Title: PLG Plasminogen in Felis catus [A0ABI7ZLQ3]

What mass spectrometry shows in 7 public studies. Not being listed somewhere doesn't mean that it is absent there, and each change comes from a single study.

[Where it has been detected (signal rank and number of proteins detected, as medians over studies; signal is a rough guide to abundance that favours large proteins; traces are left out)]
* blood serum — #26 of 860 (2 studies, 18 to 35)
* renal medulla — #57 of 2400 (1 study)
* renal cortex — #140 of 2600 (1 study)
* connective tissue — #130 of 1800 (1 study)
* blood — #35 of 55 (1 study)
* urine — #91 of 200 (1 study)
* adipose tissue — #240 of 350 (1 study)
* skeletal muscle — #1300 of 2100 (1 study)

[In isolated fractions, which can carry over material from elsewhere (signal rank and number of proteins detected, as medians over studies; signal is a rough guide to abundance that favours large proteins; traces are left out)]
* kidney, amyloid fibril extract — #80 of 390 (1 study)